== Bifunctional ATP-dependent dihydroxyacetone kinase/FAD-AMP lyase (cyclizing) (DAK) in Homo sapiens [A0A024R529] ==

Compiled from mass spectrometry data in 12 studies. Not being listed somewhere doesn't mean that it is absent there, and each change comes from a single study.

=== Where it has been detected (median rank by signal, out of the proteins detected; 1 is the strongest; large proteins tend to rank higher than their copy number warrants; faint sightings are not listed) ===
- liver microtissues: no. 240 of 1300 (1 study)
- liver perfusate: no. 90 of 170 (1 study)
- T2 cells: no. 570 of 4700 (1 study)
- prefrontal cortex: no. 1900 of 8500 (1 study)
- MDA-MB-468 cells: no. 2000 of 6700 (1 study)
- ARPE-19 cells: no. 2400 of 8300 (1 study)
- BT-20 cells: no. 2500 of 8100 (1 study)
- LM2 cells: no. 2600 of 7100 (1 study)
- coronary artery smooth muscle cells: no. 2300 of 3700 (2 studies, 2300 to 2400)
- craniopharyngioma: no. 2800 of 5300 (1 study)
- proximal tubular epithelial cells: no. 3400 of 6400 (1 study)
- Hs 578T cells: no. 3900 of 5800 (1 study)
- MDA-MB-231 cells: no. 4200 of 6600 (1 study)

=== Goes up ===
- day 12 of HC3X differentiation vs day 0 undifferentiated, in human induced pluripotent stem cells undergoing hepatogenic differentiation: 1.7-fold (n=4)